== Saccharomyces cerevisiae tRNA-dihydrouridine(20a/20b) synthase [NAD(P)+] (DUS4) [Q06063] ==

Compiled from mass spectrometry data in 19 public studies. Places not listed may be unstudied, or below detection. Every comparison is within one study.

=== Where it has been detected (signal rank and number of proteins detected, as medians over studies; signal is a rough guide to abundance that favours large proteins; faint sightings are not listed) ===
  cultured cells  no. 2200 of 3800 (14 studies, middle half 1400 to 2500)

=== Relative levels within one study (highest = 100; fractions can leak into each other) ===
  fractions of cultured cells: cytosol 100, 3,000 g pellet 27, 1,000 g pellet 27, 78,000 g pellet 22, down to 6,000 g pellet 17

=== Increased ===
  42 °C for 60 min vs 25 °C, Hsf1-depleted Msn2/4-deleted cells, in Saccharomyces cerevisiae cells: quantified only in Mutant pellet 42C (n=3)

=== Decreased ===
  tunicamycin (4 h) vs untreated, in wild-type Saccharomyces cerevisiae cells grown in SCD medium: 1.6x (n=4)
  2 h glycerol at 37°C vs glucose, wild type, in Saccharomyces cerevisiae BY4741 cells: 1.6x (n=4)
  prior heat shock vs no heat shock, 20 h glucose starvation, in haploid Saccharomyces cerevisiae cells grown in SCD medium: 1.6x (n=4)

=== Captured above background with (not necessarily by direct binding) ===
  UV-crosslinked photoreactive cholesterol pull-down vs non-crosslinked control, in cytosol fraction of Saccharomyces cerevisiae enriched for sterol-binding proteins, captured with photoreactive clickable cholesterol: 3x (n=4)